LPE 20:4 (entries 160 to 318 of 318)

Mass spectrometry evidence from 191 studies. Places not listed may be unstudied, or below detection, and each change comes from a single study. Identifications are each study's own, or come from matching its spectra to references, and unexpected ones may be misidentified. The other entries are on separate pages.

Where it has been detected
- MCF-7 cells (Homo sapiens) | 1 study
- T-47D cells (Homo sapiens) | 1 study
- MIA PaCa-2 cells (Homo sapiens) | 1 study
- frontal cortex (Homo sapiens) | 1 study
- blood (Homo sapiens) | 1 study
- temporal cortex (Brodmann area 38) (Homo sapiens) | 1 study
- Hep3B cells (Homo sapiens) | 1 study
- RCC4 cells (Homo sapiens) | 1 study
- dorsolateral prefrontal cortex (Homo sapiens) | 1 study
- HT-1080 cells (Homo sapiens) | 1 study
- glioblastoma stem cells (Homo sapiens) | 1 study
- whole animal (Metacarcinus magister) | 1 study
- C2C12 cells (Mus musculus) | 1 study
- adrenal gland (Mus musculus) | 1 study
- brown adipose tissue (Mus musculus) | 1 study
- eye (Mus musculus) | 1 study
- small intestine (Mus musculus) | 1 study
- testis (Mus musculus) | 1 study
- white adipose tissue (Mus musculus) | 1 study
- gastric antrum (Mus musculus) | 1 study
- gastric corpus (Mus musculus) | 1 study
- induced pluripotent stem cells (Mus musculus) | 1 study
- embryonic stem cells (Mus musculus) | 1 study
- dorsal root ganglion (Mus musculus) | 1 study
- macrophages (Mus musculus) | 1 study
- epididymal adipose tissue (Mus musculus) | 1 study
- cecum (Mus musculus) | 1 study
- cecum (Mus musculus with Bacteroides thetaiotaomicron) | 1 study
- blood (Mus musculus) | 1 study
- bone marrow-derived macrophages (Mus musculus) | 1 study
- entorhinal cortex (Mus musculus) | 1 study
- primary visual cortex (Mus musculus) | 1 study
- lung airways (Mus musculus) | 1 study
- large intestine contents (Mus musculus) | 1 study
- large intestine contents (Mus musculus with Eggerthella lenta) | 1 study
- small intestine contents (Mus musculus) | 1 study
- small intestine contents (Mus musculus with Eggerthella lenta) | 1 study
- blood serum (Mus musculus with Toxoplasma gondii) | 1 study
- lung (Mus musculus with Mycobacterium tuberculosis) | 1 study
- adipose tissue (Mus musculus) | 1 study
- KPC cells (Mus musculus) | 1 study
- tumor allograft (Mus musculus) | 1 study
- heart ventricle (Mus musculus) | 1 study
- liver tumor (Mus musculus) | 1 study
- mPDAC1 cells (Mus musculus) | 1 study
- pancreatic tumor cancer cells (Mus musculus) | 1 study
- pancreatic cancer cells (Mus musculus) | 1 study
- CD4+ T cells (Mus musculus) | 1 study
- portal vein plasma (Mus musculus) | 1 study
- spleen (Myotis lucifugus) | 1 study
- spleen (Myotis lucifugus with Pseudogymnoascus destructans) | 1 study
- white adipose tissue (Myotis lucifugus) | 1 study
- infected red blood cells (Plasmodium falciparum with Homo sapiens) | 1 study
- brain (Rattus norvegicus) | 1 study
- supraspinatus muscle (Rattus norvegicus) | 1 study
- distal colon (Rattus norvegicus) | 1 study
- intestinal neoplasm (Rattus norvegicus) | 1 study
- blood serum (Rattus norvegicus) | 1 study
- hippocampus (Rattus norvegicus) | 1 study
- cortex (Rattus norvegicus) | 1 study
- hypothalamus (Rattus norvegicus) | 1 study
- gastrocnemius muscle (Rattus norvegicus) | 1 study
- skeletal muscle (vastus lateralis) (Rattus norvegicus) | 1 study
- heart (Rattus norvegicus) | 1 study
- kidney (Rattus norvegicus) | 1 study
- adrenal gland (Rattus norvegicus) | 1 study
- spleen (Rattus norvegicus) | 1 study
- ovary (Rattus norvegicus) | 1 study
- lung (Rattus norvegicus) | 1 study
- small intestine (Rattus norvegicus) | 1 study
- liver (Rattus norvegicus) | 1 study
- brown adipose tissue (Rattus norvegicus) | 1 study
- white adipose tissue (Rattus norvegicus) | 1 study
- vena cava (Rattus norvegicus) | 1 study
- cultured cells (Trypanosoma brucei brucei) | 1 study
- optic chiasm (Xenopus laevis) | 1 study
- optic tectum (Xenopus laevis) | 1 study
- dental plaque (microbial community with Homo sapiens) | 1 study

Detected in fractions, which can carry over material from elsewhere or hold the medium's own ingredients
- frontal cortex, extracellular vesicles (Homo sapiens) | 2 studies
- corpus luteum, lipid droplets (Bos taurus) | 1 study
- skeletal muscle, mitochondria (Homo sapiens) | 1 study
- gastric antrum, isolated glands (Mus musculus) | 1 study
- gastric corpus, isolated glands (Mus musculus) | 1 study
- heart, mitochondria (Mus musculus) | 1 study
- brain, tissue homogenate supernatant (Mus musculus with Staphylococcus aureus) | 1 study
- galea, tissue homogenate supernatant (Mus musculus with Staphylococcus aureus) | 1 study
- periprosthetic tissue, tissue homogenate supernatant (Mus musculus with Staphylococcus aureus) | 1 study
- skeletal muscle, mitochondria (Mus musculus) | 1 study
- blood plasma, lipoprotein fractions (Mus musculus) | 1 study
- gastrocnemius muscle, mitochondria (Rattus norvegicus) | 1 study
- kidney cortex, mitochondria (Rattus norvegicus) | 1 study

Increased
- high-fat diet vs control diet, at 24 weeks, in blood plasma of male C57BL/6 mice: 2-fold (n=8)
- high-fat diet with placebo vs chow diet, in plasma of 129S6/SvEvTac mice from Taconic Farms: 1.8-fold (n=4)
- db/db diabetic vs db/m control, both at night (ZT17), in EDTA blood plasma of 10-month-old male db/db mice vs EDTA blood plasma of 10-month-old male db/m mice: 1.8-fold (n=3)
- vegan diet vs omnivore diet, day 5, in blood plasma of healthy adult volunteers: 1.7-fold (n=9)
- high-fat diet vs low-fat control diet, after meal, in blood plasma of rats fed a high-fat diet vs blood plasma of rats fed a low-fat control diet: 1.6-fold (n=10)
- high-fat diet vs chow diet, in cardiac puncture plasma of male C57BL/6J mice: 1.6-fold (n=8)
- high-fat diet vs chow diet, in portal vein plasma of male C57BL/6J mice: 1.6-fold (n=8)
- high-fat diet vs chow diet, both with plain water, in serum of adult male C57BL/6 mice: 1.7-fold (n=11)
- low-fiber purified diet vs chow, both with anti-PD-1, in serum of female C57BL/6J mice bearing subcutaneous tumors: 1.5-fold (n=8)
- TLR3 ligand (48 h) vs untreated, wild type, in bone marrow-derived macrophages from C57BL/6J mice: 1.6-fold (n=3)
- interferon-beta vs untreated, in bone marrow-derived macrophages from C57BL/6J mice, wild-type: 1.5-fold (n=4)
- interferon-gamma vs untreated, in bone marrow-derived macrophages from C57BL/6J mice, wild-type: 2-fold (n=4)
- TLR3 ligand vs untreated, in bone marrow-derived macrophages from C57BL/6J mice, wild-type: 1.8-fold (n=4)
- TLR4 ligand vs untreated, in bone marrow-derived macrophages from C57BL/6J mice, wild-type: 1.7-fold (n=4); this study has 3 more such comparisons
- G6pd knockout vs G6pd control, in activated splenic naive CD8+ T cells from male C57BL/6J mice, cultured with anti-CD3, anti-CD28 and IL-2 for 24 h: 2.7-fold (n=3)
- MMV688279 (0.5 µM, 5 h) vs DMSO, in cultured bloodstream-form Trypanosoma brucei brucei strain 427 cells: 1.9-fold (n=4)
- MMV688776 (0.5 µM, 5 h) vs DMSO, in cultured bloodstream-form Trypanosoma brucei brucei strain 427 cells: 2.2-fold (n=3)
- MMV688796 (0.5 µM, 5 h) vs DMSO, in cultured bloodstream-form Trypanosoma brucei brucei strain 427 cells: 4.5-fold (n=3)
- MMV688797 (0.5 µM, 5 h) vs DMSO, in cultured bloodstream-form Trypanosoma brucei brucei strain 427 cells: 1.7-fold (n=4)
- MMV688958 (0.5 µM, 5 h) vs DMSO, in cultured bloodstream-form Trypanosoma brucei brucei strain 427 cells: 2.6-fold (n=4)
- esophageal adenocarcinoma vs healthy normal esophagus, in esophageal biopsy tissue from patients: 2.7-fold (n=10)
- outer layer of 3D spheroid vs 2D monolayer, in human HCT 116 colon carcinoma cells: 3.4-fold (n=4)
- alkylglycerol diet vs standard chow, in dilated cardiomyopathy, in ventricles of 26-week-old female mice: 1.8-fold (n=7)
- alkylglycerol diet vs standard chow, in non-transgenic mice, in ventricles of 26-week-old female mice: 2-fold (n=11)
- 1000 nM methotrexate (24 h) vs vehicle, in human K562 cells: 1.6-fold (n=10)
- 4 weeks after Mycobacterium tuberculosis infection vs uninfected, in lung of adult female BALB/c mice: 2.2-fold (n=6)
- giredestrant (7 days) vs DMSO, in human MCF-7 breast cancer cells: 1.7-fold (n=4)
- giredestrant (14 days) vs DMSO, in human MCF-7 breast cancer cells: 1.6-fold (n=4)
- giredestrant (1 nM, 7 days) vs DMSO, in human MCF-7 breast cancer cells: 1.8-fold (n=4)
- giredestrant plus palbociclib (7 days) vs DMSO, in human MCF-7 breast cancer cells: 2.3-fold (n=4)
- 370 µM homocysteine for 48 h vs 100 µM methionine at 0 h, in human MDA-MB-468 breast cancer cells: 1.5-fold (n=4)
- lipid-depleted vs lipid-replete serum, in TIFM + arginine, in KrasG12D; Trp53-null mouse pancreatic ductal adenocarcinoma cells (mPDAC1) cultured in TIFM supplemented with 1.149 mM arginine: 3.8-fold (n=3)
- FTD with GRN mutation vs controls, in postmortem superior parietal white matter of human brain: 1.8-fold (n=6)
- giredestrant (1 nM, 7 days) vs DMSO, in human T-47D breast cancer cells: 1.8-fold (n=4)
- palbociclib (200 nM, 7 days) vs DMSO, in human T-47D breast cancer cells: 1.9-fold (n=4)
- giredestrant plus palbociclib (7 days) vs DMSO, in human T-47D breast cancer cells: 3.3-fold (n=4)

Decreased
- Fads2 knockout vs wild type, in adrenal gland of 8-10 week old male C57BL/6J mice: 5.7-fold (n=3)
- diet reversal to 10% fat vs continued high-fat diet, at 24 weeks, in blood plasma of male C57BL/6 mice: 1.7-fold (n=8)
- delivery vs first trimester, in maternal blood plasma from pregnant women: 2.2-fold (n=56)
- delivery vs first trimester, in plasma of pregnant women: 1.9-fold (n=44)
- septic shock with gram-negative bloodstream infection vs ICU controls, in blood plasma of adult intensive care unit patients: 1.8-fold (n=21)
- diabetic kidney disease vs healthy control, in blood plasma of adult human donors: 1.6-fold (n=15)
- deoxycholic acid in drinking water vs plain water, both on chow diet, in serum of adult male C57BL/6 mice: 2.2-fold (n=11)
- TgLC vs TgL mice after tamoxifen, both fasted, in serum of adult mice: 1.6-fold (n=4)
- whole-body Gclc knockout vs wild type, both tamoxifen-treated, in serum of adult mice: 1.7-fold (n=4)
- gallstone disease with Liver-Gallbladder Damp-Heat syndrome vs healthy, in serum of adult humans with gallstone disease vs serum of adult humans: 2-fold (n=28)
- Fads2 knockout vs wild type, in brain of 8-10 week old male C57BL/6J mice: 1.8-fold (n=3)
- Fads2 knockout vs wild type, in brown adipose tissue of 8-10 week old male C57BL/6J mice: 6.4-fold (n=3)
- 16 weeks vs 3 weeks old, in cerebellum of male and female C57BL/6NCrl mice: 2-fold (n=16)
- 16 weeks vs 3 weeks old, in cerebral cortex of male and female C57BL/6NCrl mice: 1.9-fold (n=16)
- Fads2 knockout vs wild type, in ear skin of 8-10 week old male C57BL/6J mice: 3.2-fold (n=3)
- Fads2 knockout vs wild type, in eye of 8-10 week old male C57BL/6J mice: 2.8-fold (n=3)
- age 2 months vs birth, in feces of infants and young children: 14-fold (n=40)
- Fads2 knockout vs wild type, in kidney of 8-10 week old male C57BL/6J mice: 2.4-fold (n=3)
- ndufs2-/- vs wild type, in whole 7-day-old zebrafish larvae: 6.9-fold (n=3)
- Fads2 knockout vs wild type, in liver of 8-10 week old male C57BL/6J mice: 3.7-fold (n=3)
- chronic 10% CCl4 vs olive oil control, in liver of adult male mice: 2.2-fold (n=6)
- acute 1% CCl4 vs olive oil control, in liver of adult male mice: 1.7-fold (n=6)
- acute 5% CCl4 vs olive oil control, in liver of adult male mice: 1.9-fold (n=6)
- ozone (2 ppm, 3 h) vs room air in WT mice, in lungs of 10-week-old female WT C57BL/6J mice: 3.1-fold (n=8)
- Fads2 knockout vs wild type, in skeletal muscle of 8-10 week old male C57BL/6J mice: 2.3-fold (n=3)
- aged (112 weeks) vs young (8 weeks), in femoral muscle of male C57BL/6J mice: 2.1-fold (n=5)
- Fads2 knockout vs wild type, in testis of 8-10 week old male C57BL/6J mice: 2.4-fold (n=3)
- minimal change disease vs healthy, in human urine: 2.8-fold (n=10)

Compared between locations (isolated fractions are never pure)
- cerebellum vs cerebral cortex, both 16 weeks old, in Mus musculus: 1.7-fold lower (n=16)
- cord blood vs first trimester maternal plasma, in Homo sapiens: 3.1-fold higher (n=44)
- galea vs brain, day 3 post-infection, in Mus musculus tissue homogenate supernatant: 2.5-fold lower (n=5)